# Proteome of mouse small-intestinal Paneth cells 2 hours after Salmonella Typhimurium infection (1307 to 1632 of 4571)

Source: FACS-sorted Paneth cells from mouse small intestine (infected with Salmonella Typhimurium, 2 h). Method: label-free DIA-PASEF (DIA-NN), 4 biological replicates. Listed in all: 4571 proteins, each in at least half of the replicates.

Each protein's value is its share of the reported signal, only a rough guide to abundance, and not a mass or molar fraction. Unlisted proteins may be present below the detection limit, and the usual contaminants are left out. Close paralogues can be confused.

Cleavage and polyadenylation specificity factor subunit 5 (Nudt21): 82 ppm; Mitochondrial peptide methionine sulfoxide reductase (Msra): 82 ppm; STE20/SPS1-related proline-alanine-rich protein kinase (Stk39): 82 ppm; Small nuclear ribonucleoprotein Sm D3 (Snrpd3): 82 ppm; Succinyl-CoA:3-ketoacid coenzyme A transferase 1, mitochondrial (Oxct1): 82 ppm; Integrin beta-1 (Itgb1): 82 ppm; Protein pelota homolog (Pelo): 81 ppm; NADH dehydrogenase [ubiquinone] 1 alpha subcomplex subunit 7 (Ndufa7): 81 ppm; Microtubule-associated protein RP/EB family member 2 (Mapre2): 81 ppm; Glutathione S-transferase theta-2 (Gstt2): 81 ppm; Polypeptide N-acetylgalactosaminyltransferase 3 (Galnt3): 81 ppm; BOS complex subunit NOMO1 (Nomo1): 81 ppm; Methionine adenosyltransferase 2 subunit beta (Mat2b): 81 ppm; 14-3-3 protein sigma (Sfn): 81 ppm; AP-1 complex subunit gamma-1 (Ap1g1): 81 ppm; RUS family member 1 (Rusf1): 81 ppm; Ankyrin repeat domain-containing protein 17 (Ankrd17): 81 ppm; Vesicle transport protein USE1 (Use1): 80 ppm; Mitogen-activated protein kinase 9 (Mapk9): 80 ppm; Rab GDP dissociation inhibitor alpha (Gdi1): 80 ppm; Ubiquitin carboxyl-terminal hydrolase 9X (Usp9x): 80 ppm; Serine/arginine repetitive matrix protein 1 (Srrm1): 80 ppm; Sphingosine-1-phosphate lyase 1 (Sgpl1): 80 ppm; Syntaxin-12 (Stx12): 80 ppm; Glutathione synthetase (Gss): 80 ppm.
Calcium-activated chloride channel regulator 1 (Clca1): 80 ppm; Death-associated protein 1 (Dap): 80 ppm; Selenide, water dikinase 2 (Sephs2): 80 ppm; Golgi-resident adenosine 3',5'-bisphosphate 3'-phosphatase (Bpnt2): 80 ppm; NADH dehydrogenase [ubiquinone] 1 beta subcomplex subunit 11, mitochondrial (Ndufb11): 80 ppm; High mobility group protein B3 (Hmgb3): 80 ppm; CXXC motif containing zinc binding protein (Czib): 80 ppm; Ras GTPase-activating protein-binding protein 2 (G3bp2): 79 ppm; Long-chain-fatty-acid--CoA ligase 5 (Acsl5): 79 ppm; Protein SON (Son): 79 ppm; C-terminal-binding protein 2 (Ctbp2): 79 ppm; Shootin-1 (Shtn1): 79 ppm; Aromatic-L-amino-acid decarboxylase (Ddc): 79 ppm; Zinc transporter ZIP11 (Slc39a11): 79 ppm; Phosphatidylinositol 4-kinase type 2-beta (Pi4k2b): 79 ppm; Heterochromatin protein 1-binding protein 3 (Hp1bp3): 79 ppm; Septin-7 (Septin7): 79 ppm; Glutamine amidotransferase-like class 1 domain-containing protein 3, mitochondrial (Gatd3): 79 ppm; FACT complex subunit SPT16 (Supt16h): 79 ppm; Enoyl-[acyl-carrier-protein] reductase, mitochondrial (Mecr): 78 ppm; Galactokinase (Galk1): 78 ppm; Mediator of RNA polymerase II transcription subunit 22 (Med22): 78 ppm; Tight junction protein 2 (Tjp2): 78 ppm; Methylmalonyl-CoA mutase, mitochondrial (Mmut): 78 ppm; NADH dehydrogenase [ubiquinone] 1 beta subcomplex subunit 4 (Ndufb4): 78 ppm.
Transmembrane protein 205 (Tmem205): 78 ppm; Glutaredoxin-1 (Glrx): 78 ppm; Protein DEK (Dek): 78 ppm; Integrator complex subunit 13 (IntS13): 78 ppm; Vacuolar protein sorting-associated protein 52 homolog (Vps52): 78 ppm; Alpha-ketoglutarate dehydrogenase component 4 (Kgd4): 77 ppm; Surfeit locus protein 6 (Surf6): 77 ppm; Carboxypeptidase D (Cpd): 77 ppm; Poly [ADP-ribose] polymerase 1 (Parp1): 77 ppm; ADP-ribose glycohydrolase MACROD1 (Macrod1): 77 ppm; Nuclear mitotic apparatus protein 1 (Numa1): 77 ppm; AP-2 complex subunit beta (Ap2b1): 77 ppm; Protein phosphatase 1 regulatory subunit 7 (Ppp1r7): 77 ppm; DnaJ homolog subfamily B member 14 (Dnajb14): 77 ppm; 116 kDa U5 small nuclear ribonucleoprotein component (Eftud2): 77 ppm; OCIA domain-containing protein 1 (Ociad1): 77 ppm; Atlastin-3 (Atl3): 77 ppm; N-alpha-acetyltransferase 10 (Naa10): 77 ppm; Retinol-binding protein 2 (Rbp2): 77 ppm; Dihydrolipoyllysine-residue acetyltransferase component of pyruvate dehydrogenase complex, mitochondrial (Dlat): 77 ppm; Dynactin subunit 1 (Dctn1): 76 ppm; Ubiquitin-conjugating enzyme E2 Z (Ube2z): 76 ppm; Selenoprotein F (Selenof): 76 ppm; Gamma-glutamylaminecyclotransferase (Ggact): 76 ppm; cAMP-regulated phosphoprotein 19 (Arpp19): 76 ppm.
GDP-Man:Man(3)GlcNAc(2)-PP-Dol alpha-1,2-mannosyltransferase (Alg11): 76 ppm; Immunoglobulin-binding protein 1 (Igbp1): 76 ppm; RNA cytosine C(5)-methyltransferase NSUN2 (Nsun2): 76 ppm; 7-dehydrocholesterol reductase (Dhcr7): 76 ppm; RNA-binding protein 10 (Rbm10): 76 ppm; Dehydrogenase/reductase SDR family member 1 (Dhrs1): 76 ppm; Phosphatidylinositol transfer protein beta isoform (Pitpnb): 76 ppm; Cysteine and histidine-rich domain-containing protein 1 (Chordc1): 76 ppm; Superoxide dismutase [Mn], mitochondrial (Sod2): 76 ppm; SWI/SNF complex subunit SMARCC2 (Smarcc2): 76 ppm; UDP-N-acetylglucosamine transporter (Slc35a3): 76 ppm; 26S proteasome non-ATPase regulatory subunit 14 (Psmd14): 76 ppm; E3 ubiquitin-protein ligase synoviolin (Syvn1): 76 ppm; NADH dehydrogenase [ubiquinone] iron-sulfur protein 7, mitochondrial (Ndufs7): 76 ppm; Protein PALS2 (Pals2): 75 ppm; Structural maintenance of chromosomes protein 3 (Smc3): 75 ppm; Lipoma-preferred partner homolog (Lpp): 75 ppm; C1GALT1-specific chaperone 1 (C1galt1c1): 75 ppm; Nicotinate phosphoribosyltransferase (Naprt): 75 ppm; Electrogenic aspartate/glutamate antiporter SLC25A12, mitochondrial (Slc25a12): 75 ppm; Reticulon-4 (Rtn4): 75 ppm; Calcium uptake protein 1, mitochondrial (Micu1): 75 ppm; MICOS complex subunit MIC13 (Micos13): 75 ppm; Calmodulin-like protein 4 (Calml4): 74 ppm; ADP-ribosylation factor GTPase-activating protein 1 (Arfgap1): 74 ppm.
Adapter molecule crk (Crk): 74 ppm; Transmembrane protein 33 (Tmem33): 74 ppm; Myoferlin (Myof): 74 ppm; Cell division cycle and apoptosis regulator protein 1 (Ccar1): 74 ppm; Cleavage stimulation factor subunit 2 (Cstf2): 74 ppm; Cell cycle and apoptosis regulator protein 2 (Ccar2): 74 ppm; RuvB-like 2 (Ruvbl2): 74 ppm; Protein phosphatase 1 regulatory subunit 1B (Ppp1r1b): 74 ppm; N-alpha-acetyltransferase 15, NatA auxiliary subunit (Naa15): 74 ppm; Carnitine O-palmitoyltransferase 1, liver isoform (Cpt1a): 74 ppm; Splicing factor U2AF 65 kDa subunit (U2af2): 73 ppm; Importin-5 (Ipo5): 73 ppm; Claudin-3 (Cldn3): 73 ppm; Serine/threonine-protein kinase MRCK beta (Cdc42bpb): 73 ppm; Ubiquitin-like-conjugating enzyme ATG3 (Atg3): 73 ppm; Zinc finger CCCH-type antiviral protein 1 (Zc3hav1): 73 ppm; Methionine aminopeptidase 1 (Metap1): 73 ppm; Cytochrome c1, heme protein, mitochondrial (Cyc1): 73 ppm; Lysophosphatidic acid phosphatase type 6 (Acp6): 73 ppm; Actin-like protein 6A (Actl6a): 73 ppm; Lipase maturation factor 1 (Lmf1): 73 ppm; Peptidyl-prolyl cis-trans isomerase D (Ppid): 73 ppm; Calpain-2 catalytic subunit (Capn2): 73 ppm; Acetyl-CoA acetyltransferase, cytosolic (Acat2): 73 ppm; Scaffold attachment factor B1 (Safb): 73 ppm.
Cytochrome c oxidase subunit 5A, mitochondrial (Cox5a): 72 ppm; Ubiquitin carboxyl-terminal hydrolase isozyme L5 (Uchl5): 72 ppm; Phospholipid transfer protein C2CD2L (C2cd2l): 72 ppm; Charged multivesicular body protein 5 (Chmp5): 72 ppm; Translation initiation factor eIF2B subunit alpha (Eif2b1): 72 ppm; Transmembrane 9 superfamily member 4 (Tm9sf4): 72 ppm; Rab-like protein 3 (Rabl3): 72 ppm; Peroxisomal bifunctional enzyme (Ehhadh): 72 ppm; Casein kinase II subunit beta (Csnk2b): 72 ppm; Membrane protein FAM174B (Fam174b): 72 ppm; Ras-related protein Rab-5A (Rab5a): 72 ppm; Ubiquilin-1 (Ubqln1): 72 ppm; Beta-1,4-galactosyltransferase 1 (B4galt1): 72 ppm; Coronin-1C (Coro1c): 72 ppm; Protein arginine N-methyltransferase 1 (Prmt1): 72 ppm; Tetratricopeptide repeat protein 38 (Ttc38): 71 ppm; NADH dehydrogenase [ubiquinone] iron-sulfur protein 4, mitochondrial (Ndufs4): 71 ppm; Rho guanine nucleotide exchange factor 16 (Arhgef16): 71 ppm; Protein NipSnap homolog 2 (Nipsnap2): 71 ppm; AP-2 complex subunit mu (Ap2m1): 71 ppm; Xaa-Pro aminopeptidase 1 (Xpnpep1): 71 ppm; 26S proteasome non-ATPase regulatory subunit 8 (Psmd8): 71 ppm; AP-2 complex subunit alpha-2 (Ap2a2): 71 ppm; Succinate dehydrogenase [ubiquinone] cytochrome b small subunit, mitochondrial (Sdhd): 71 ppm; Inosine-5'-monophosphate dehydrogenase 2 (Impdh2): 71 ppm.
Importin subunit alpha-4 (Kpna3): 71 ppm; Unconventional myosin-Id (Myo1d): 71 ppm; 26S proteasome non-ATPase regulatory subunit 9 (Psmd9): 71 ppm; Probable ATP-dependent RNA helicase DDX46 (Ddx46): 71 ppm; FAD-linked sulfhydryl oxidase ALR (Gfer): 71 ppm; Mitochondrial carrier homolog 2 (Mtch2): 71 ppm; Crk-like protein (Crkl): 70 ppm; Selenoprotein S (Selenos): 70 ppm; Methionine aminopeptidase 2 (Metap2): 70 ppm; Mitochondrial inner membrane m-AAA protease component AFG3L2 (Afg3l2): 70 ppm; Vacuolar protein sorting-associated protein 4B (Vps4b): 70 ppm; Protein YIPF5 (Yipf5): 70 ppm; Platelet-activating factor acetylhydrolase IB subunit alpha2 (Pafah1b2): 70 ppm; Mitochondrial proton/calcium exchanger protein (Letm1): 70 ppm; Transformer-2 protein homolog alpha (Tra2a): 70 ppm; Tripeptidyl-peptidase 2 (Tpp2): 70 ppm; ER membrane protein complex subunit 5 (Mmgt1): 70 ppm; Vacuolar protein sorting-associated protein 16 homolog (Vps16): 69 ppm; SNW domain-containing protein 1 (Snw1): 69 ppm; Serine/threonine-protein phosphatase 5 (Ppp5c): 69 ppm; Lysosome membrane protein 2 (Scarb2): 69 ppm; Sarcoplasmic/endoplasmic reticulum calcium ATPase regulator ARLN (Arln): 69 ppm; Non-selective voltage-gated ion channel VDAC1 (Vdac1): 69 ppm; Disks large homolog 1 (Dlg1): 69 ppm; Pleckstrin homology domain-containing family A member 6 (Plekha6): 69 ppm.
MICOS complex subunit Mic27 (Apool): 69 ppm; ATP-binding cassette sub-family F member 2 (Abcf2): 69 ppm; MARCKS-related protein (Marcksl1): 69 ppm; Outer mitochondrial transmembrane helix translocase (Atad1): 69 ppm; Cleavage stimulation factor subunit 1 (Cstf1): 69 ppm; Syntaxin-7 (Stx7): 69 ppm; Paxillin (Pxn): 69 ppm; Very long-chain specific acyl-CoA dehydrogenase, mitochondrial (Acadvl): 68 ppm; Casein kinase I isoform alpha (Csnk1a1): 68 ppm; Resistin-like beta (Retnlb): 68 ppm; Vesicle transport protein SEC20 (Bnip1): 68 ppm; Sorting and assembly machinery component 50 homolog (Samm50): 68 ppm; Proteasome subunit alpha type-2 (Psma2): 68 ppm; Protein YIPF4 (Yipf4): 68 ppm; Interleukin enhancer-binding factor 3 (Ilf3): 68 ppm; BRO1 domain-containing protein BROX (Brox): 68 ppm; Unconventional myosin-Ib (Myo1b): 68 ppm; GTP-binding protein 1 (Gtpbp1): 68 ppm; AP-3 complex subunit delta-1 (Ap3d1): 68 ppm; 1-phosphatidylinositol 4,5-bisphosphate phosphodiesterase beta-3 (Plcb3): 68 ppm; Golgi reassembly-stacking protein 1 (Gorasp1): 67 ppm; H/ACA ribonucleoprotein complex subunit 1 (Gar1): 67 ppm; E3 ubiquitin-protein ligase HUWE1 (Huwe1): 67 ppm; Ras-related protein R-Ras2 (Rras2): 67 ppm; Mitochondrial fission 1 protein (Fis1): 67 ppm.
Ubiquitin-associated protein 2-like (Ubap2l): 67 ppm; NADPH--cytochrome P450 reductase (Por): 67 ppm; RNA-binding protein Musashi homolog 1 (Msi1): 67 ppm; RNA-binding protein 25 (Rbm25): 67 ppm; Tumor protein D54 (Tpd52l2): 67 ppm; Alpha-1,3/1,6-mannosyltransferase ALG2 (Alg2): 67 ppm; Septin-8 (Septin8): 67 ppm; Adenosine 3'-phospho 5'-phosphosulfate transporter 1 (Slc35b2): 67 ppm; Coatomer subunit gamma-2 (Copg2): 66 ppm; Tubulin beta-2B chain (Tubb2b): 66 ppm; Polymeric immunoglobulin receptor (Pigr): 66 ppm; Adenylyltransferase and sulfurtransferase MOCS3 (Mocs3): 66 ppm; Tropomodulin-3 (Tmod3): 66 ppm; V-type proton ATPase subunit F (Atp6v1f): 66 ppm; Uroporphyrinogen decarboxylase (Urod): 66 ppm; CD2-associated protein (Cd2ap): 66 ppm; Immunity-related GTPase family M protein 1 (Irgm1): 66 ppm; Alpha-aminoadipic semialdehyde dehydrogenase (Aldh7a1): 66 ppm; WD repeat-containing protein 81 (Wdr81): 66 ppm; Coiled-coil domain-containing protein 127 (Ccdc127): 66 ppm; Glutathione reductase, mitochondrial (Gsr): 66 ppm; Kinectin (Ktn1): 66 ppm; Peroxisomal multifunctional enzyme type 2 (Hsd17b4): 66 ppm; Acetyl-coenzyme A synthetase 2-like, mitochondrial (Acss1): 65 ppm; Proteasome subunit beta type-5 (Psmb5): 65 ppm.
Type I iodothyronine deiodinase (Dio1): 65 ppm; Protein unc-45 homolog A (Unc45a): 65 ppm; Splicing factor 3B subunit 6 (Sf3b6): 65 ppm; Acetoacetyl-CoA synthetase (Aacs): 65 ppm; Prefoldin subunit 1 (Pfdn1): 65 ppm; L-xylulose reductase (Dcxr): 65 ppm; ADP-sugar pyrophosphatase (Nudt5): 65 ppm; Nucleolysin TIAR (Tial1): 65 ppm; Poly(U)-binding-splicing factor PUF60 (Puf60): 65 ppm; Ras-related protein Rab-21 (Rab21): 65 ppm; Cytochrome b-c1 complex subunit 9 (Uqcr10): 64 ppm; GH3 domain-containing protein (Ghdc): 64 ppm; Activating signal cointegrator 1 complex subunit 3 (Ascc3): 64 ppm; Serine/threonine-protein phosphatase 2A 55 kDa regulatory subunit B alpha isoform (Ppp2r2a): 64 ppm; Conserved oligomeric Golgi complex subunit 1 (Cog1): 64 ppm; Inosine triphosphate pyrophosphatase (Itpa): 64 ppm; UBX domain-containing protein 1 (Ubxn1): 64 ppm; Ester hydrolase C11orf54 homolog (Q91V76): 64 ppm; Suppressor of SWI4 1 homolog (Ppan): 64 ppm; Magnesium-dependent phosphatase 1 (Mdp1): 64 ppm; c-Myc-binding protein (Mycbp): 64 ppm; SUMO-activating enzyme subunit 1 (Sae1): 64 ppm; Adenosine 5'-monophosphoramidase HINT2 (Hint2): 64 ppm; ADP-ribosylation factor GTPase-activating protein 2 (Arfgap2): 64 ppm; ER membrane protein complex subunit 2 (Emc2): 64 ppm.
Alpha-2-macroglobulin receptor-associated protein (Lrpap1): 64 ppm; PHD finger-like domain-containing protein 5A (Phf5a): 63 ppm; BUB3-interacting and GLEBS motif-containing protein ZNF207 (Znf207): 63 ppm; Copper homeostasis protein cutC homolog (Cutc): 63 ppm; Luc7-like protein 3 (Luc7l3): 63 ppm; Kinesin-like protein KIF21A (Kif21a): 63 ppm; Cytochrome c oxidase subunit 6A1, mitochondrial (Cox6a1): 63 ppm; AP-1 complex subunit sigma-1A (Ap1s1): 63 ppm; Tyrosine-protein kinase Yes (Yes1): 63 ppm; Cleavage and polyadenylation specificity factor subunit 6 (Cpsf6): 63 ppm; Vitamin K epoxide reductase complex subunit 1-like protein 1 (Vkorc1l1): 63 ppm; Coronin-7 (Coro7): 63 ppm; NADH dehydrogenase [ubiquinone] 1 alpha subcomplex subunit 12 (Ndufa12): 63 ppm; Sphingomyelin phosphodiesterase 3 (Smpd3): 63 ppm; Serum paraoxonase/arylesterase 2 (Pon2): 63 ppm; Mitochondrial import inner membrane translocase subunit TIM50 (Timm50): 62 ppm; Vacuole membrane protein 1 (Vmp1): 62 ppm; Gephyrin (Gphn): 62 ppm; Ataxin-2 (Atxn2): 62 ppm; GrpE protein homolog 1, mitochondrial (Grpel1): 62 ppm; Hepatocyte growth factor-regulated tyrosine kinase substrate (Hgs): 62 ppm; Cell surface A33 antigen (Gpa33): 62 ppm; Sorting nexin-2 (Snx2): 62 ppm; Protein YIF1A (Yif1a): 62 ppm; Phosphoribosyl pyrophosphate synthase-associated protein 2 (Prpsap2): 62 ppm.
Actin-related protein 2/3 complex subunit 1A (Arpc1a): 62 ppm; Metastasis-associated protein MTA2 (Mta2): 62 ppm; Ubiquitin-like modifier-activating enzyme 7 (Uba7): 62 ppm; H-2 class I histocompatibility antigen, D-37 alpha chain (H2-T23): 61 ppm; Apoptosis facilitator Bcl-2-like protein 14 (Bcl2l14): 61 ppm; Glutamate--cysteine ligase catalytic subunit (Gclc): 61 ppm; Large subunit GTPase 1 homolog (Lsg1): 61 ppm; Tyrosine-protein kinase CSK (Csk): 61 ppm; Prefoldin subunit 2 (Pfdn2): 61 ppm; V-type proton ATPase subunit H (Atp6v1h): 61 ppm; Exosome RNA helicase MTR4 (Mtrex): 61 ppm; Peptidyl-prolyl cis-trans isomerase NIMA-interacting 4 (Pin4): 61 ppm; Chromobox protein homolog 5 (Cbx5): 61 ppm; DNA topoisomerase 2-beta (Top2b): 61 ppm; Ataxin-2-like protein (Atxn2l): 61 ppm; Serine/threonine-protein kinase OSR1 (Oxsr1): 60 ppm; Vacuolar protein sorting-associated protein VTA1 homolog (Vta1): 60 ppm; Catalase (Cat): 60 ppm; IST1 homolog (Ist1): 60 ppm; ATP-dependent Clp protease proteolytic subunit, mitochondrial (Clpp): 60 ppm; L-fucose kinase (Fcsk): 60 ppm; N-alpha-acetyltransferase 50 (Naa50): 60 ppm; ATP-binding cassette sub-family D member 3 (Abcd3): 60 ppm; Amino acid transporter heavy chain SLC3A2 (Slc3a2): 60 ppm; Cadherin-1 (Cdh1): 60 ppm.
Partner of Y14 and mago (Pym1): 60 ppm; Dual specificity mitogen-activated protein kinase kinase 1 (Map2k1): 60 ppm; Oxysterol-binding protein-related protein 2 (Osbpl2): 60 ppm; C-terminal-binding protein 1 (Ctbp1): 60 ppm; Chromodomain-helicase-DNA-binding protein 4 (Chd4): 60 ppm; Prenylated Rab acceptor protein 1 (Rabac1): 60 ppm; UV excision repair protein RAD23 homolog A (Rad23a): 60 ppm; Cyclin-dependent kinase 13 (Cdk13): 60 ppm; Pre-mRNA-processing factor 40 homolog A (Prpf40a): 59 ppm; Guanine nucleotide-binding protein G(I)/G(S)/G(O) subunit gamma-5 (Gng5): 59 ppm; E3 ubiquitin-protein ligase RNF114 (Rnf114): 59 ppm; Tetraspanin-13 (Tspan13): 59 ppm; Plasminogen receptor (KT) (Plgrkt): 59 ppm; Protein DDI1 homolog 2 (Ddi2): 59 ppm; Carnitine O-palmitoyltransferase 2, mitochondrial (Cpt2): 59 ppm; U3 small nucleolar RNA-interacting protein 2 (Rrp9): 59 ppm; Amine oxidase [flavin-containing] A (Maoa): 59 ppm; ATP synthase F(0) complex subunit j, mitochondrial (Atp5mj): 59 ppm; Endophilin-B1 (Sh3glb1): 58 ppm; Heterogeneous nuclear ribonucleoprotein D-like (Hnrnpdl): 58 ppm; Acyl-coenzyme A thioesterase 13 (Acot13): 58 ppm; Cytoplasmic dynein 1 light intermediate chain 2 (Dync1li2): 58 ppm; Fibronectin type III domain-containing protein 3B (Fndc3b): 58 ppm; Small glutamine-rich tetratricopeptide repeat-containing protein alpha (Sgta): 58 ppm; Transportin-1 (Tnpo1): 58 ppm.
BOS complex subunit NCLN (Ncln): 58 ppm.